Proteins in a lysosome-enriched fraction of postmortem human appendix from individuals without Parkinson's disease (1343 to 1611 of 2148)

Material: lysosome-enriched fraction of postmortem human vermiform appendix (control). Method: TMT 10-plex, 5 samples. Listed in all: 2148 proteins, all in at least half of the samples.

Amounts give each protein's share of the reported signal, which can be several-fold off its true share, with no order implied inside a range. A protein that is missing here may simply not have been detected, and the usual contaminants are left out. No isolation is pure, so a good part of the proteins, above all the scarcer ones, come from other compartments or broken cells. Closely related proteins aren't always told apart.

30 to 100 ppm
ABCC1 (multidrug resistance-associated protein 1 isoform X7); ABCE1 (ATP-binding cassette sub-family E member 1): usual location: cytoplasm and mitochondrion; ABCF1 (ATP-binding cassette sub-family F member 1): usual location: cytoplasm and nucleus; ACOT1 (Acyl-coenzyme A thioesterase 1): usual location: cytoplasm and cytosol; ADH1C (Alcohol dehydrogenase 1C): usual location: cytoplasm; ADSS2 (adenylosuccinate synthetase isozyme 2 isoform X1); AIMP1 (Aminoacyl tRNA synthase complex-interacting multifunctional protein 1): usual location: nucleus and cytoplasm; ALDH16A1 (Aldehyde dehydrogenase family 16 member A1); ALDH1A3 (Retinaldehyde dehydrogenase 3): usual location: cytoplasm; ANTXR2 (Anthrax toxin receptor 2): usual location: cell membrane and endoplasmic reticulum; AP2S1 (AP-2 complex subunit sigma): usual location: cell membrane and membrane; AP3M1 (AP-3 complex subunit mu-1): usual location: Golgi and cytoplasmic vesicle membrane; ASL (Argininosuccinate lyase); ATP5PF (ATP synthase peripheral stalk subunit F6, mitochondrial): usual location: mitochondrion; ATP8A1 (Phospholipid-transporting ATPase IA): usual location: cytoplasmic vesicle and secretory vesicle; ATP9A (probable phospholipid-transporting ATPase IIA isoform X1); AZU1 (Azurocidin): usual location: cytoplasmic granule membrane; BAX (Apoptosis regulator BAX): usual location: mitochondrion and cytoplasm; BCAT2 (branched-chain-amino-acid aminotransferase mitochondrial isoform X1); BCL2L13 (bcl-2-like protein 13 isoform c); BDH2 (Dehydrogenase/reductase SDR family member 6): usual location: cytoplasm; BOLA2 (BolA-like protein 2): usual location: cytoplasm and nucleus; BRAF (serine/threonine-protein kinase B-raf isoform 5); BUB3 (Mitotic checkpoint protein BUB3): usual location: nucleus and chromosome; C8A (Complement component C8 alpha chain): usual location: secreted and target cell membrane; CA3 (Carbonic anhydrase 3): usual location: cytoplasm; CA4 (Carbonic anhydrase 4): usual location: cell membrane; CACNA2D1 (Voltage-dependent calcium channel subunit alpha-2/delta-1): usual location: membrane and cell membrane.
CADM1 (Cell adhesion molecule 1): usual location: cell membrane and synapse; CADM3 (Cell adhesion molecule 3): usual location: cell membrane and cell junction; CAPG (Macrophage-capping protein): usual location: nucleus and cytoplasm; CAPS (Calcyphosin): usual location: cytoplasm; CAPZA2 (F-actin-capping protein subunit alpha-2); CBR1 (Carbonyl reductase [NADPH] 1): usual location: cytoplasm; CCDC22 (coiled-coil domain-containing protein 22 isoform X1); CD163L1 (scavenger receptor cysteine-rich type 1 protein M160 isoform X4); CD19 (B-lymphocyte antigen CD19): usual location: cell membrane and membrane raft; CD209 (CD209 antigen): usual location: cell membrane and secreted; CD3D (T-cell surface glycoprotein CD3 delta chain): usual location: cell membrane; CD3E (T-cell surface glycoprotein CD3 epsilon chain): usual location: cell membrane; CDV3 (protein CDV3 homolog isoform X2); CEACAM5 (Cell adhesion molecule CEACAM5): usual location: cell membrane and apical cell membrane; CHGA (Chromogranin-A): usual location: secreted and cytoplasmic vesicle; CHGB (Secretogranin-1): usual location: secreted; CISD1 (CDGSH iron-sulfur domain-containing protein 1): usual location: mitochondrion; CNBP (CCHC-type zinc finger nucleic acid binding protein): usual location: nucleus and cytoplasm; CNN3 (Calponin-3); CNPY3 (Protein canopy homolog 3): usual location: endoplasmic reticulum; COL4A1 (Collagen alpha-1(IV) chain): usual location: secreted and extracellular space; COPS5 (COP9 signalosome complex subunit 5): usual location: cytoplasm and cytosol; CORO7 (Coronin-7): usual location: Golgi and cytoplasmic vesicle; COX5A (Cytochrome c oxidase subunit 5A, mitochondrial): usual location: mitochondrion; CPA1 (Carboxypeptidase A1): usual location: secreted; CPE (Carboxypeptidase E): usual location: cytoplasmic vesicle and secretory vesicle; CSDE1 (Cold shock domain-containing protein E1): usual location: cytoplasm and stress granule; CSK (Tyrosine-protein kinase CSK): usual location: cytoplasm and cell membrane.
CSRP2 (Cysteine and glycine-rich protein 2): usual location: nucleus; CTNNB1 (catenin beta-1 isoform X3); CYB5B (Cytochrome b5 type B): usual location: mitochondrion; CYB5R1 (NADH-cytochrome b5 reductase 1): usual location: membrane; CYBA (Cytochrome b-245 light chain): usual location: cell membrane; CYBC1 (Cytochrome b-245 chaperone 1): usual location: endoplasmic reticulum; CYFIP2 (cytoplasmic FMR1-interacting protein 2 isoform X2); CYGB (Cytoglobin): usual location: cytoplasm and nucleus; DAB2 (Disabled homolog 2): usual location: cytoplasm and cytoplasmic vesicle; DDX17 (probable ATP-dependent RNA helicase DDX17 isoform 3); DDX39B (Spliceosome RNA helicase DDX39B): usual location: nucleus and cytoplasm; DDX5 (probable ATP-dependent RNA helicase DDX5 isoform b); DEF6 (Differentially expressed in FDCP 6 homolog): usual location: cytoplasm and cell membrane; DENR (Density-regulated protein): usual location: cytoplasm; DHX9 (ATP-dependent RNA helicase A): usual location: nucleus and nucleoplasm; DIAPH1 (protein diaphanous homolog 1 isoform 3); DLG1 (Disks large homolog 1): usual location: cell membrane and basolateral cell membrane; DMD (Dystrophin): usual location: cell membrane and sarcolemma; DNAJC11 (DnaJ homolog subfamily C member 11): usual location: mitochondrion; DOCK11 (dedicator of cytokinesis protein 11 isoform X3); DPEP1 (dipeptidase 1 isoform X3); DPP7 (Dipeptidyl peptidase 2): usual location: lysosome and cytoplasmic vesicle; ECE1 (endothelin-converting enzyme 1 isoform X1); EFEMP1 (EGF-containing fibulin-like extracellular matrix protein 1 isoform X2); EHBP1L1 (EH domain-binding protein 1-like protein 1 isoform X1); EIF2B1 (Translation initiation factor eIF2B subunit alpha): usual location: cytoplasm and cytosol; EIF3K (eukaryotic translation initiation factor 3 subunit K isoform 2); EIF4A3 (eukaryotic initiation factor 4A-III isoform X1).
EIF4B (Eukaryotic translation initiation factor 4B); EIF4H (Eukaryotic translation initiation factor 4H): usual location: cytoplasm and perinuclear region; ELMO2 (engulfment and cell motility protein 2 isoform X3); EMD (Emerin): usual location: nucleus; ENPP1 (Ectonucleotide pyrophosphatase/phosphodiesterase family member 1): usual location: cell membrane and basolateral cell membrane; EPB42 (erythrocyte membrane protein band 4.2 isoform X4); FARP1 (FERM, ARHGEF and pleckstrin domain-containing protein 1): usual location: cell membrane and synapse; FARSB (Phenylalanine--tRNA ligase beta subunit): usual location: cytoplasm; FCGR1A (high affinity immunoglobulin gamma Fc receptor I isoform 9 precursor); FCGR3B (Low affinity immunoglobulin gamma Fc region receptor III-B): usual location: cell membrane and secreted; FGR (tyrosine-protein kinase Fgr isoform X2); FHL2 (four and a half LIM domains protein 2 isoform b); FIS1 (Mitochondrial fission 1 protein): usual location: mitochondrion and peroxisome; FKBP2 (peptidyl-prolyl cis-trans isomerase FKBP2 isoform 3); FUBP3 (far upstream element-binding protein 3 isoform X7); GALK1 (Galactokinase); GCA (grancalcin isoform c); GCN1 (Stalled ribosome sensor GCN1): usual location: cytoplasm; GNPDA1 (Glucosamine-6-phosphate deaminase 1): usual location: cytoplasm; GOLM1 (Golgi membrane protein 1): usual location: Golgi; GPC1 (Glypican-1): usual location: cell membrane and endosome; GPC6 (Glypican-6): usual location: cell membrane and secreted; GPD1L (Glycerol-3-phosphate dehydrogenase 1-like protein): usual location: cytoplasm; GPX3 (Glutathione peroxidase 3): usual location: secreted; GRIPAP1 (GRIP1-associated protein 1): usual location: early endosome membrane and recycling endosome membrane; GSTA1 (Glutathione S-transferase A1): usual location: cytoplasm; H6PD (GDH/6PGL endoplasmic bifunctional protein): usual location: endoplasmic reticulum; HACD3 (Very-long-chain (3R)-3-hydroxyacyl-CoA dehydratase 3): usual location: endoplasmic reticulum.
HEBP2 (Heme-binding protein 2): usual location: cytoplasm and mitochondrion; HEPACAM (Hepatic and glial cell adhesion molecule): usual location: cytoplasm and cell membrane; HGS (Hepatocyte growth factor-regulated tyrosine kinase substrate): usual location: cytoplasm and early endosome membrane; HIBCH (3-hydroxyisobutyryl-CoA hydrolase, mitochondrial): usual location: mitochondrion; HNRNPR (Heterogeneous nuclear ribonucleoprotein R): usual location: nucleus and microsome; HSPA12A (heat shock 70 kDa protein 12A isoform X2); IFNGR1 (interferon gamma receptor 1 isoform 3); IPO7 (Importin-7): usual location: cytoplasm and nucleus; ISOC1 (Isochorismatase domain-containing protein 1); ITPR1 (Inositol 1,4,5-trisphosphate-gated calcium channel ITPR1): usual location: endoplasmic reticulum and cytoplasmic vesicle; JAK1 (tyrosine-protein kinase JAK1 isoform 2); KANK2 (KN motif and ankyrin repeat domain-containing protein 2): usual location: cytoplasm and mitochondrion; KNG1 (Kininogen-1): usual location: secreted and extracellular space; KRAS (GTPase KRas): usual location: cell membrane and endomembrane system; LANCL1 (glutathione S-transferase LANCL1 isoform X1); LARS1 (Leucine--tRNA ligase, cytoplasmic): usual location: cytoplasm; LCT (Lactase/phlorizin hydrolase): usual location: apical cell membrane; LETM1 (mitochondrial proton/calcium exchanger protein isoform X1); LIN7C (Protein lin-7 homolog C): usual location: cell membrane and basolateral cell membrane; LIPE (hormone-sensitive lipase isoform X1); LPA (Apolipoprotein(a)); LRG1 (Leucine-rich alpha-2-glycoprotein): usual location: secreted; LRPAP1 (Alpha-2-macroglobulin receptor-associated protein): usual location: rough endoplasmic reticulum lumen and endoplasmic reticulum; LSS (Lanosterol synthase): usual location: endoplasmic reticulum; LUC7L2 (Putative RNA-binding protein Luc7-like 2): usual location: nucleus and nucleoplasm; LZIC (protein LZIC isoform X1); MAGOH (Protein mago nashi homolog): usual location: nucleus and cytoplasm; MAN2A1 (alpha-mannosidase 2 isoform X2).
MAP2K2 (dual specificity mitogen-activated protein kinase kinase 2 isoform X3); MAPK3 (Mitogen-activated protein kinase 3): usual location: cytoplasm and nucleus; MAT2A (S-adenosylmethionine synthase isoform type-2); MBP (Myelin basic protein): usual location: myelin membrane and nucleus; ME1 (NADP-dependent malic enzyme): usual location: cytoplasm; MFAP4 (Microfibril-associated glycoprotein 4): usual location: secreted and extracellular space; MMP9 (Matrix metalloproteinase-9): usual location: secreted and extracellular space; MOB1B (MOB kinase activator 1B isoform X2); MTDH (protein LYRIC isoform X8); MUC1 (Mucin-1): usual location: apical cell membrane and secreted; MYDGF (Myeloid-derived growth factor): usual location: secreted and endoplasmic reticulum; MYO15B (Unconventional myosin-XVB): usual location: cytoplasm; NACA (Nascent polypeptide-associated complex subunit alpha, muscle-specific form): usual location: cytoplasm and nucleus; NAP1L1 (Nucleosome assembly protein 1-like 1): usual location: nucleus and melanosome; NCSTN (Nicastrin): usual location: membrane and cytoplasmic vesicle membrane; NDRG2 (Protein NDRG2): usual location: cytoplasm and perinuclear region; NDRG3 (protein NDRG3 isoform X7); NDUFA8 (NADH dehydrogenase [ubiquinone] 1 alpha subcomplex subunit 8 isoform 2); NDUFB11 (NADH dehydrogenase [ubiquinone] 1 beta subcomplex subunit 11, mitochondrial): usual location: mitochondrion; NDUFB8 (NADH dehydrogenase [ubiquinone] 1 beta subcomplex subunit 8, mitochondrial): usual location: mitochondrion; NDUFB9 (NADH dehydrogenase [ubiquinone] 1 beta subcomplex subunit 9 isoform 2); NECAP2 (Adaptin ear-binding coat-associated protein 2): usual location: cytoplasmic vesicle and clathrin-coated vesicle membrane; NHERF2 (Na(+)/H(+) exchange regulatory cofactor NHE-RF2): usual location: endomembrane system and nucleus; NID1 (nidogen-1 isoform X1); NNMT (Nicotinamide N-methyltransferase): usual location: cytoplasm; NRP1 (neuropilin-1 isoform X5); NUCKS1 (nuclear ubiquitous casein and cyclin-dependent kinase substrate 1 isoform X1); NUDT5 (ADP-sugar pyrophosphatase): usual location: nucleus.
OAS2 (2'-5'-oligoadenylate synthase 2): usual location: cytoplasm and perinuclear region; OCIAD1 (OCIA domain-containing protein 1): usual location: endosome; OXCT1 (succinyl-CoA:3-ketoacid coenzyme A transferase 1 mitochondrial isoform 5 precursor); PAG1 (Phosphoprotein associated with glycosphingolipid-enriched microdomains 1): usual location: cell membrane; PANK4 (4'-phosphopantetheine phosphatase): usual location: cytoplasm; PCDH7 (protocadherin-7 isoform X18); PCK2 (Phosphoenolpyruvate carboxykinase [GTP], mitochondrial): usual location: mitochondrion; PDHX (pyruvate dehydrogenase protein X component mitochondrial isoform X1); PDIA5 (Protein disulfide-isomerase A5): usual location: endoplasmic reticulum; PDLIM1 (PDZ and LIM domain protein 1 isoform X1); PEF1 (peflin isoform X3); PFN2 (Profilin-2): usual location: cytoplasm and cytoskeleton; PGK2 (Phosphoglycerate kinase 2): usual location: cytoplasm; PLOD3 (Multifunctional procollagen lysine hydroxylase and glycosyltransferase LH3): usual location: rough endoplasmic reticulum and endoplasmic reticulum; PLTP (Phospholipid transfer protein): usual location: secreted and nucleus; PLXNC1 (Plexin-C1): usual location: membrane; POGLUT3 (protein O-glucosyltransferase 3 isoform 2 precursor); PPM1F (Protein phosphatase 1F); PPP1CA (Serine/threonine-protein phosphatase PP1-alpha catalytic subunit): usual location: cytoplasm and nucleus; PPP1CB (Serine/threonine-protein phosphatase PP1-beta catalytic subunit): usual location: cytoplasm and nucleus; PPP5C (Serine/threonine-protein phosphatase 5): usual location: nucleus and cytoplasm; PPT1 (Palmitoyl-protein thioesterase 1): usual location: lysosome and secreted; PRKACB (cAMP-dependent protein kinase catalytic subunit beta isoform 14); PRKG1 (cGMP-dependent protein kinase 1): usual location: cytoplasm; PROS1 (Vitamin K-dependent protein S): usual location: secreted; PSMD9 (26S proteasome non-ATPase regulatory subunit 9); PSMF1 (proteasome inhibitor PI31 subunit isoform 5); PTPA (serine/threonine-protein phosphatase 2A activator isoform X6).
PTPRJ (Receptor-type tyrosine-protein phosphatase eta): usual location: cell membrane and cell projection; RAB13 (Ras-related protein Rab-13): usual location: cell membrane and cytoplasmic vesicle membrane; RAB21 (Ras-related protein Rab-21): usual location: endoplasmic reticulum and Golgi; RAB23 (Ras-related protein Rab-23): usual location: cell membrane and cytoplasm; RAB25 (Ras-related protein Rab-25): usual location: cell membrane and cytoplasmic vesicle; RAB32 (Ras-related protein Rab-32): usual location: mitochondrion and cytoplasmic vesicle; RABGAP1 (Rab GTPase-activating protein 1): usual location: cytoplasm and cytosol; RABGGTA (Geranylgeranyl transferase type-2 subunit alpha); RBM8A (RNA-binding protein 8A): usual location: nucleus and cytoplasm; RCN2 (Reticulocalbin-2): usual location: endoplasmic reticulum; RECQL (ATP-dependent DNA helicase Q1): usual location: nucleus; RELA (transcription factor p65 isoform 4); RER1 (Protein RER1): usual location: Golgi; RHOB (Rho-related GTP-binding protein RhoB): usual location: late endosome membrane and cell membrane; RPL36 (Large ribosomal subunit protein eL36): usual location: cytoplasm and cytosol; RPS10 (Small ribosomal subunit protein eS10): usual location: cytoplasm and nucleus; RRAGC (Ras-related GTP-binding protein C): usual location: cytoplasm and nucleus; RTN1 (Reticulon-1): usual location: endoplasmic reticulum and Golgi; RWDD1 (RWD domain-containing protein 1); SAR1B (Small COPII coat GTPase SAR1B): usual location: endoplasmic reticulum and Golgi; SCFD1 (sec1 family domain-containing protein 1 isoform X1); SDF4 (45 kDa calcium-binding protein isoform 2 precursor); SEC24D (Protein transport protein Sec24D): usual location: cytoplasmic vesicle and copii-coated vesicle membrane; SELENOF (Selenoprotein F): usual location: endoplasmic reticulum; SEPTIN11 (septin-11 isoform X5); SFXN1 (Sideroflexin-1): usual location: mitochondrion; SH3BP1 (SH3 domain-binding protein 1 isoform 2); SH3GL1 (Endophilin-A2): usual location: cytoplasm and early endosome membrane.
SH3GLB2 (Endophilin-B2): usual location: cytoplasm; SI (sucrase-isomaltase intestinal isoform X1); SLC16A3 (Monocarboxylate transporter 4): usual location: cell membrane and basolateral cell membrane; SLC26A3 (Chloride anion exchanger): usual location: apical cell membrane and membrane; SLC39A14 (Metal cation symporter ZIP14): usual location: cell membrane and apical cell membrane; SLC8A1 (Sodium/calcium exchanger 1): usual location: cell membrane; SNCA (Alpha-synuclein): usual location: cytoplasm and membrane; SNCG (Gamma-synuclein): usual location: cytoplasm and perinuclear region; SNX12 (Sorting nexin-12): usual location: membrane; SNX18 (Sorting nexin-18): usual location: endomembrane system and endosome membrane; SORD (Sorbitol dehydrogenase): usual location: mitochondrion and cell projection; SPART (Spartin): usual location: cytoplasm and midbody; SPTLC1 (Serine palmitoyltransferase 1): usual location: endoplasmic reticulum; SRP14 (Signal recognition particle 14 kDa protein): usual location: cytoplasm; SRP72 (Signal recognition particle subunit SRP72): usual location: cytoplasm and endoplasmic reticulum; STX4 (syntaxin-4 isoform 1); SUCLG2 (succinate--CoA ligase); SYNGR2 (Synaptogyrin-2): usual location: cytoplasmic vesicle membrane and cytoplasmic vesicle; TACC1 (transforming acidic coiled-coil-containing protein 1 isoform 18); TCEAL3 (Transcription elongation factor A protein-like 3): usual location: nucleus; THBS1 (thrombospondin-1 isoform X1); THBS2 (thrombospondin-2 isoform 5); TIMM44 (Mitochondrial import inner membrane translocase subunit TIM44): usual location: mitochondrion; TIMM50 (Mitochondrial import inner membrane translocase subunit TIM50): usual location: mitochondrion and nucleus; TM9SF3 (transmembrane 9 superfamily member 3 isoform X2); TMED4 (Transmembrane emp24 domain-containing protein 4): usual location: endoplasmic reticulum; TMEM205 (Transmembrane protein 205): usual location: membrane; TNXB (Tenascin-X): usual location: secreted and extracellular space.
TOLLIP (Toll-interacting protein): usual location: cytoplasm and endosome; TSNAX (Translin-associated protein X): usual location: cytoplasm and perinuclear region; TTC1 (Tetratricopeptide repeat protein 1); TUBB2A (Tubulin beta-2A chain): usual location: cytoplasm and cytoskeleton; TWF1 (Twinfilin-1): usual location: cytoplasm and cytoskeleton; TXNDC12 (Thioredoxin domain-containing protein 12): usual location: endoplasmic reticulum; TXNL1 (thioredoxin-like protein 1 isoform X2); TXNRD1 (Thioredoxin reductase 1, cytoplasmic): usual location: cytoplasm and nucleus; UBQLN2 (Ubiquilin-2): usual location: cytoplasm and nucleus; VAC14 (protein VAC14 homolog isoform X1); VAMP7 (Vesicle-associated membrane protein 7): usual location: cytoplasmic vesicle and secretory vesicle membrane; VPS33A (Vacuolar protein sorting-associated protein 33A): usual location: cytoplasmic vesicle and late endosome membrane; VPS35L (VPS35 endosomal protein sorting factor-like isoform 3); VWF (von Willebrand factor): usual location: secreted and extracellular space; WDFY1 (WD repeat and FYVE domain-containing protein 1): usual location: early endosome; XPNPEP1 (xaa-Pro aminopeptidase 1 isoform X4); XPO7 (exportin-7 isoform d).